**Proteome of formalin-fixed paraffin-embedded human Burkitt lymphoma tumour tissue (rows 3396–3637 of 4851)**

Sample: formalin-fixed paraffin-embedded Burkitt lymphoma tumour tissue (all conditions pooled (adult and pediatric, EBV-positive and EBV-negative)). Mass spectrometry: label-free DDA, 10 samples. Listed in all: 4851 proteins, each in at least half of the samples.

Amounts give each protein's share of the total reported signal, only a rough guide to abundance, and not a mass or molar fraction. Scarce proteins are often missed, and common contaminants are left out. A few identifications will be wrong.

Rank,Symbol,Accession,Protein,Amount (ppm),Found in
3396,FAM177A1,Q8N128,Protein FAM177A1,15,10/10
3397,KIF18B,Q86Y91,Kinesin-like protein KIF18B,15,10/10
3398,MPI,P34949,Mannose-6-phosphate isomerase,15,10/10
3399,DLGAP5,Q15398,Disks large-associated protein 5,15,10/10
3400,NVL,O15381,Nuclear valosin-containing protein-like,15,10/10
3401,EXOSC5,Q9NQT4,Exosome complex component RRP46,15,10/10
3402,NKRF,O15226,NF-kappa-B-repressing factor,15,10/10
3403,ORM2,P19652,Alpha-1-acid glycoprotein 2,15,10/10
3404,AFDN,P55196,Afadin,15,10/10
3405,APOO,Q9BUR5,MICOS complex subunit MIC26,15,10/10
3406,ACAA1,P09110,"3-ketoacyl-CoA thiolase, peroxisomal",15,10/10
3407,NSMCE3,Q96MG7,Non-structural maintenance of chromosomes element 3 homolog,15,10/10
3408,BRK1,Q8WUW1,Protein BRICK1,15,10/10
3409,RNF17,Q9BXT8,RING finger protein 17,15,10/10
3410,INTS11,Q5TA45,Integrator complex subunit 11,15,10/10
3411,FPGS,Q05932,"Folylpolyglutamate synthase, mitochondrial",15,10/10
3412,TTC9C,Q8N5M4,Tetratricopeptide repeat protein 9C,15,10/10
3413,SUGP1,Q8IWZ8,SURP and G-patch domain-containing protein 1,15,10/10
3414,UVRAG,Q9P2Y5,UV radiation resistance-associated gene protein,15,10/10
3415,AATF,Q9NY61,Protein AATF,15,10/10
3416,LMF2,Q9BU23,Lipase maturation factor 2,14,10/10
3417,OCIAD2,Q56VL3,OCIA domain-containing protein 2,14,10/10
3418,HPCAL1,P37235,Hippocalcin-like protein 1,14,10/10
3419,SSNA1,O43805,Microtubule nucleation factor SSNA1,14,10/10
3420,NELFA,Q9H3P2,Negative elongation factor A,14,10/10
3421,WDR11,Q9BZH6,WD repeat-containing protein 11,14,10/10
3422,TRAF2,Q12933,TNF receptor-associated factor 2,14,10/10
3423,CASP2,P42575,Caspase-2,14,10/10
3424,UBA7,P41226,Ubiquitin-like modifier-activating enzyme 7,14,10/10
3425,CFAP298,P57076,Cilia- and flagella-associated protein 298,14,10/10
3426,MECP2,P51608,Methyl-CpG-binding protein 2,14,10/10
3427,MCU,Q8NE86,"Calcium uniporter protein, mitochondrial",14,10/10
3428,SRCAP,Q6ZRS2,Helicase SRCAP,14,10/10
3429,FBXO7,Q9Y3I1,F-box only protein 7,14,10/10
3430,CMC4,P56277,Cx9C motif-containing protein 4,14,10/10
3431,NCF4,Q15080,Neutrophil cytosol factor 4,14,10/10
3432,TMEM126A,Q9H061,Transmembrane protein 126A,14,10/10
3433,MARK3,P27448,MAP/microtubule affinity-regulating kinase 3,14,10/10
3434,GNB4,Q9HAV0,Guanine nucleotide-binding protein subunit beta-4,14,10/10
3435,REPS1,Q96D71,RalBP1-associated Eps domain-containing protein 1,14,10/10
3436,NSUN6,Q8TEA1,tRNA (cytosine(72)-C(5))-methyltransferase NSUN6,14,10/10
3437,LGALS3BP,Q08380,Galectin-3-binding protein,14,10/10
3438,SDSL,Q96GA7,Serine dehydratase-like,14,10/10
3439,CROCC2,H7BZ55,Ciliary rootlet coiled-coil protein 2,14,5/10
3440,TMED7,Q9Y3B3,Transmembrane emp24 domain-containing protein 7,14,10/10
3441,FYTTD1,Q96QD9,UAP56-interacting factor,14,10/10
3442,POM121C,A8CG34,Nuclear envelope pore membrane protein POM 121C,14,10/10
3443,YTHDF2,Q9Y5A9,YTH domain-containing family protein 2,14,10/10
3444,ATP5MJ,P56378,"ATP synthase F(0) complex subunit j, mitochondrial",14,10/10
3445,PMM2,O15305,Phosphomannomutase 2,14,10/10
3446,MSH3,P20585,DNA mismatch repair protein Msh3,14,10/10
3447,NPC1,O15118,NPC intracellular cholesterol transporter 1,14,10/10
3448,NAGA,P17050,Alpha-N-acetylgalactosaminidase,14,10/10
3449,COL6A6,A6NMZ7,Collagen alpha-6(VI) chain,14,10/10
3450,USP48,Q86UV5,Ubiquitin carboxyl-terminal hydrolase 48,14,10/10
3451,ALAD,P13716,Delta-aminolevulinic acid dehydratase,14,10/10
3452,RASSF6,Q6ZTQ3,Ras association domain-containing protein 6,14,10/10
3453,POLR1G,O15446,DNA-directed RNA polymerase I subunit RPA34,14,10/10
3454,WDR91,A4D1P6,WD repeat-containing protein 91,14,10/10
3455,CBFA2T3,O75081,Protein CBFA2T3,14,10/10
3456,RDH13,Q8NBN7,Retinol dehydrogenase 13,14,10/10
3457,ESF1,Q9H501,ESF1 homolog,14,10/10
3458,MMTAG2,Q9BU76,Multiple myeloma tumor-associated protein 2,14,10/10
3459,LTV1,Q96GA3,Protein LTV1 homolog,14,10/10
3460,RPAP1,Q9BWH6,RNA polymerase II-associated protein 1,14,10/10
3461,GLYR1,Q49A26,Cytokine-like nuclear factor N-PAC,14,10/10
3462,BLOC1S1,P78537,Biogenesis of lysosome-related organelles complex 1 subunit 1,14,10/10
3463,SSU72,Q9NP77,RNA polymerase II subunit A C-terminal domain phosphatase SSU72,14,8/10
3464,LYRM7,Q5U5X0,Complex III assembly factor LYRM7,14,10/10
3465,DICER1,Q9UPY3,Endoribonuclease Dicer,14,10/10
3466,CHMP3,Q9Y3E7,Charged multivesicular body protein 3,14,10/10
3467,ASH2L,Q9UBL3,Set1/Ash2 histone methyltransferase complex subunit ASH2,14,10/10
3468,TRIP4,Q15650,Activating signal cointegrator 1,14,10/10
3469,UNC119B,A6NIH7,Protein unc-119 homolog B,14,10/10
3470,GPX7,Q96SL4,Glutathione peroxidase 7,14,10/10
3471,RTF2,Q9BY42,Replication termination factor 2,14,10/10
3472,BNIP1,Q12981,Vesicle transport protein SEC20,14,10/10
3473,LPCAT2,Q7L5N7,Lysophosphatidylcholine acyltransferase 2,14,10/10
3474,CES1,P23141,Liver carboxylesterase 1,14,10/10
3475,NMD3,Q96D46,60S ribosomal export protein NMD3,14,10/10
3476,RAB15,P59190,Ras-related protein Rab-15,14,10/10
3477,IGLC2,P0DOY2,Immunoglobulin lambda constant 2,14,10/10
3478,QSOX1,O00391,Sulfhydryl oxidase 1,14,10/10
3479,TRIOBP,Q9H2D6,TRIO and F-actin-binding protein,14,10/10
3480,RETREG3,Q86VR2,Reticulophagy regulator 3,14,10/10
3481,HSH2D,Q96JZ2,Hematopoietic SH2 domain-containing protein,14,10/10
3482,NUDT16L1,Q9BRJ7,Tudor-interacting repair regulator protein,14,10/10
3483,IGHV1-69,P01742,Immunoglobulin heavy variable 1-69,14,10/10
3484,ERGIC3,Q9Y282,Endoplasmic reticulum-Golgi intermediate compartment protein 3,14,10/10
3485,PDLIM2,Q96JY6,PDZ and LIM domain protein 2,14,10/10
3486,CLIP1,P30622,CAP-Gly domain-containing linker protein 1,14,10/10
3487,MICOS13,Q5XKP0,MICOS complex subunit MIC13,14,10/10
3488,PRPF39,Q86UA1,Pre-mRNA-processing factor 39,13,10/10
3489,MRPL22,Q9NWU5,Large ribosomal subunit protein uL22m,13,10/10
3490,SAAL1,Q96ER3,Protein SAAL1,13,10/10
3491,CLPTM1,O96005,Putative lipid scramblase CLPTM1,13,10/10
3492,CBL,P22681,E3 ubiquitin-protein ligase CBL,13,10/10
3493,NARS2,Q96I59,Asparaginyl-tRNA synthetase,13,10/10
3494,VPS53,Q5VIR6,Vacuolar protein sorting-associated protein 53 homolog,13,10/10
3495,EEF1A2,Q05639,Elongation factor 1-alpha 2,13,10/10
3496,CDK7,P50613,Cyclin-dependent kinase 7,13,10/10
3497,RHOT1,Q8IXI2,Mitochondrial Rho GTPase 1,13,10/10
3498,CHEK2,O96017,Serine/threonine-protein kinase Chk2,13,10/10
3499,STAU2,Q9NUL3,Double-stranded RNA-binding protein Staufen homolog 2,13,10/10
3500,TAF7,Q15545,Transcription initiation factor TFIID subunit 7,13,10/10
3501,CUL5,Q93034,Cullin-5,13,10/10
3502,NDUFS6,O75380,"NADH dehydrogenase [ubiquinone] iron-sulfur protein 6, mitochondrial",13,10/10
3503,NCKIPSD,Q9NZQ3,NCK-interacting protein with SH3 domain,13,10/10
3504,STAG1,Q8WVM7,Cohesin subunit SA-1,13,10/10
3505,TMEM209,Q96SK2,Transmembrane protein 209,13,10/10
3506,CNOT11,Q9UKZ1,CCR4-NOT transcription complex subunit 11,13,10/10
3507,CDCA5,Q96FF9,Sororin,13,10/10
3508,STAP1,Q9ULZ2,Signal-transducing adaptor protein 1,13,10/10
3509,ALPL,P05186,"Alkaline phosphatase, tissue-nonspecific isozyme",13,10/10
3510,THADA,Q6YHU6,tRNA (32-2'-O)-methyltransferase regulator THADA,13,10/10
3511,APOC2,P02655,Apolipoprotein C-II,13,9/10
3512,GTF3C4,Q9UKN8,General transcription factor 3C polypeptide 4,13,10/10
3513,RPF1,Q9H9Y2,Ribosome production factor 1,13,10/10
3514,WFS1,O76024,Wolframin,13,10/10
3515,SMAD4,Q13485,Mothers against decapentaplegic homolog 4,13,10/10
3516,TIMP3,P35625,Metalloproteinase inhibitor 3,13,9/10
3517,CC2D1A,Q6P1N0,Coiled-coil and C2 domain-containing protein 1A,13,10/10
3518,ZNF598,Q86UK7,E3 ubiquitin-protein ligase ZNF598,13,10/10
3519,PPM1F,P49593,Protein phosphatase 1F,13,10/10
3520,RPUSD2,Q8IZ73,Pseudouridylate synthase RPUSD2,13,10/10
3521,MAP2K2,P36507,Dual specificity mitogen-activated protein kinase kinase 2,13,10/10
3522,RSRC2,Q7L4I2,Arginine/serine-rich coiled-coil protein 2,13,10/10
3523,RAB12,Q6IQ22,Ras-related protein Rab-12,13,10/10
3524,TRIM33,Q9UPN9,E3 ubiquitin-protein ligase TRIM33,13,10/10
3525,MYCBP2,O75592,E3 ubiquitin-protein ligase MYCBP2,13,10/10
3526,DCAKD,Q8WVC6,Dephospho-CoA kinase domain-containing protein,13,10/10
3527,PUM2,Q8TB72,Pumilio homolog 2,13,10/10
3528,ARFGAP1,Q8N6T3,ADP-ribosylation factor GTPase-activating protein 1,13,10/10
3529,ABCC1,P33527,Multidrug resistance-associated protein 1,13,10/10
3530,APIP,Q96GX9,Methylthioribulose-1-phosphate dehydratase,13,10/10
3531,SCARB1,Q8WTV0,Scavenger receptor class B member 1,13,10/10
3532,PURA,Q00577,Transcriptional activator protein Pur-alpha,13,10/10
3533,NGDN,Q8NEJ9,Neuroguidin,13,10/10
3534,ZC3H4,Q9UPT8,Zinc finger CCCH domain-containing protein 4,13,10/10
3535,BCAT1,P54687,"Branched-chain-amino-acid aminotransferase, cytosolic",13,10/10
3536,QTRT2,Q9H974,Queuine tRNA-ribosyltransferase accessory subunit 2,13,10/10
3537,EIF4ENIF1,Q9NRA8,Eukaryotic translation initiation factor 4E transporter,13,10/10
3538,RDH14,Q9HBH5,Retinol dehydrogenase 14,13,10/10
3539,MYO1B,O43795,Unconventional myosin-Ib,13,10/10
3540,STX10,O60499,Syntaxin-10,13,10/10
3541,REXO2,Q9Y3B8,"Oligoribonuclease, mitochondrial",13,10/10
3542,RPAP3,Q9H6T3,RNA polymerase II-associated protein 3,13,10/10
3543,SEPTIN8,Q92599,Septin-8,13,10/10
3544,MLEC,Q14165,Malectin,13,10/10
3545,ITSN2,Q9NZM3,Intersectin-2,13,10/10
3546,EPHX2,P34913,Bifunctional epoxide hydrolase 2,13,10/10
3547,DEF6,Q9H4E7,Differentially expressed in FDCP 6 homolog,13,10/10
3548,SDHC,Q99643,"Succinate dehydrogenase cytochrome b560 subunit, mitochondrial",13,10/10
3549,NAPSA,O96009,Napsin-A,13,10/10
3550,RNF2,Q99496,E3 ubiquitin-protein ligase RING2,13,10/10
3551,CROCC,Q5TZA2,Rootletin,13,9/10
3552,OGFOD1,Q8N543,Prolyl 3-hydroxylase OGFOD1,13,10/10
3553,APOL1,O14791,Apolipoprotein L1,13,9/10
3554,MPG,P29372,DNA-3-methyladenine glycosylase,13,10/10
3555,PRAF2,O60831,PRA1 family protein 2,13,10/10
3556,NTHL1,P78549,Endonuclease III-like protein 1,13,10/10
3557,SNX4,O95219,Sorting nexin-4,13,10/10
3558,GBE1,Q04446,"1,4-alpha-glucan-branching enzyme",13,10/10
3559,ARRB1,P49407,Beta-arrestin-1,13,10/10
3560,JMJD1C,Q15652,Probable JmjC domain-containing histone demethylation protein 2C,13,10/10
3561,NUF2,Q9BZD4,Kinetochore protein Nuf2,12,10/10
3562,CTCF,P49711,Transcriptional repressor CTCF,12,10/10
3563,ARAF,P10398,Serine/threonine-protein kinase A-Raf,12,10/10
3564,USF2,Q15853,Upstream stimulatory factor 2,12,9/10
3565,COG3,Q96JB2,Conserved oligomeric Golgi complex subunit 3,12,10/10
3566,CYTH1,Q15438,Cytohesin-1,12,10/10
3567,MRPL53,Q96EL3,Large ribosomal subunit protein mL53,12,10/10
3568,PDK1,Q15118,"[Pyruvate dehydrogenase (acetyl-transferring)] kinase isozyme 1, mitochondrial",12,10/10
3569,VTI1B,Q9UEU0,Vesicle transport through interaction with t-SNAREs homolog 1B,12,10/10
3570,GNPNAT1,Q96EK6,Glucosamine 6-phosphate N-acetyltransferase,12,10/10
3571,COPS7A,Q9UBW8,COP9 signalosome complex subunit 7a,12,10/10
3572,ANAPC1,Q9H1A4,Anaphase-promoting complex subunit 1,12,10/10
3573,PHF3,Q92576,PHD finger protein 3,12,10/10
3574,MYD88,Q99836,Myeloid differentiation primary response protein MyD88,12,10/10
3575,PLIN2,Q99541,Perilipin-2,12,10/10
3576,PXMP2,Q9NR77,Peroxisomal membrane protein 2,12,10/10
3577,IFI35,P80217,Interferon-induced 35 kDa protein,12,10/10
3578,FHOD1,Q9Y613,FH1/FH2 domain-containing protein 1,12,10/10
3579,BCKDHB,P21953,"2-oxoisovalerate dehydrogenase subunit beta, mitochondrial",12,10/10
3580,GBP5,Q96PP8,Guanylate-binding protein 5,12,10/10
3581,PCIF1,Q9H4Z3,mRNA (2'-O-methyladenosine-N(6)-)-methyltransferase,12,10/10
3582,TOR4A,Q9NXH8,Torsin-4A,12,10/10
3583,TOLLIP,Q9H0E2,Toll-interacting protein,12,10/10
3584,NDUFA6,P56556,NADH dehydrogenase [ubiquinone] 1 alpha subcomplex subunit 6,12,10/10
3585,NTMT1,Q9BV86,N-terminal Xaa-Pro-Lys N-methyltransferase 1,12,10/10
3586,UBQLN2,Q9UHD9,Ubiquilin-2,12,10/10
3587,IDH3G,P51553,"Isocitrate dehydrogenase [NAD] subunit gamma, mitochondrial",12,10/10
3588,TRMT2A,Q8IZ69,tRNA (uracil-5-)-methyltransferase homolog A,12,10/10
3589,MRPL3,P09001,Large ribosomal subunit protein uL3m,12,10/10
3590,MED4,Q9NPJ6,Mediator of RNA polymerase II transcription subunit 4,12,10/10
3591,BICD1,Q96G01,Protein bicaudal D homolog 1,12,9/10
3592,GSTM1,P09488,Glutathione S-transferase Mu 1,12,10/10
3593,APTX,Q7Z2E3,Aprataxin,12,10/10
3594,MAN2A1,Q16706,Alpha-mannosidase 2,12,10/10
3595,HMG20A,Q9NP66,High mobility group protein 20A,12,10/10
3596,MRPL15,Q9P015,Large ribosomal subunit protein uL15m,12,10/10
3597,SP140,Q13342,Nuclear body protein SP140,12,10/10
3598,VIPAS39,Q9H9C1,Spermatogenesis-defective protein 39 homolog,12,10/10
3599,CIAO2A,Q9H5X1,Cytosolic iron-sulfur assembly component 2A,12,10/10
3600,HINT2,Q9BX68,Adenosine 5'-monophosphoramidase HINT2,12,10/10
3601,METTL1,Q9UBP6,tRNA (guanine-N(7)-)-methyltransferase,12,10/10
3602,MTMR14,Q8NCE2,"Phosphatidylinositol-3,5-bisphosphate 3-phosphatase MTMR14",12,10/10
3603,FNBP4,Q8N3X1,Formin-binding protein 4,12,10/10
3604,SNF8,Q96H20,Vacuolar-sorting protein SNF8,12,10/10
3605,TIFA,Q96CG3,TRAF-interacting protein with FHA domain-containing protein A,12,10/10
3606,VPS25,Q9BRG1,Vacuolar protein-sorting-associated protein 25,12,10/10
3607,SLC25A4,P12235,ADP/ATP translocase 1,12,10/10
3608,SNCA,P37840,Alpha-synuclein,12,10/10
3609,CHCHD1,Q96BP2,Small ribosomal subunit protein mS37,12,10/10
3610,DCP1B,Q8IZD4,mRNA-decapping enzyme 1B,12,10/10
3611,RBM45,Q8IUH3,RNA-binding protein 45,12,10/10
3612,SEPHS2,Q99611,"Selenide, water dikinase 2",12,10/10
3613,GK,P32189,Glycerol kinase,12,10/10
3614,NSMCE4A,Q9NXX6,Non-structural maintenance of chromosomes element 4 homolog A,12,10/10
3615,ADA2,Q9NZK5,Adenosine deaminase 2,12,10/10
3616,HERC4,Q5GLZ8,Probable E3 ubiquitin-protein ligase HERC4,12,10/10
3617,SPOUT1,Q5T280,28S rRNA (uridine-N(3))-methyltransferase,12,10/10
3618,SLC25A17,O43808,Peroxisomal membrane protein PMP34,12,10/10
3619,GTF3C2,Q8WUA4,General transcription factor 3C polypeptide 2,12,10/10
3620,MED30,Q96HR3,Mediator of RNA polymerase II transcription subunit 30,12,10/10
3621,SCAF11,Q99590,Protein SCAF11,12,10/10
3622,ABLIM1,O14639,Actin-binding LIM protein 1,12,10/10
3623,CDIPT,O14735,CDP-diacylglycerol--inositol 3-phosphatidyltransferase,12,10/10
3624,RAD1,O60671,Cell cycle checkpoint protein RAD1,12,10/10
3625,BCL11A,Q9H165,BCL11 transcription factor A,12,10/10
3626,C11orf54,Q9H0W9,Ester hydrolase C11orf54,12,10/10
3627,UQCR10,Q9UDW1,Cytochrome b-c1 complex subunit 9,12,10/10
3628,TIMM29,Q9BSF4,Mitochondrial import inner membrane translocase subunit Tim29,12,10/10
3629,ITGA6,P23229,Integrin alpha-6,12,9/10
3630,IKBKB,O14920,Inhibitor of nuclear factor kappa-B kinase subunit beta,12,10/10
3631,CARD11,Q9BXL7,Caspase recruitment domain-containing protein 11,12,10/10
3632,TMEM167A,Q8TBQ9,Protein kish-A,12,10/10
3633,DAD1,P61803,Dolichyl-diphosphooligosaccharide--protein glycosyltransferase subunit DAD1,12,10/10
3634,AKAP13,Q12802,A-kinase anchor protein 13,12,10/10
3635,UTRN,P46939,Utrophin,12,10/10
3636,EXOC1,Q9NV70,Exocyst complex component 1,12,10/10
3637,GALNT7,Q86SF2,N-acetylgalactosaminyltransferase 7,12,10/10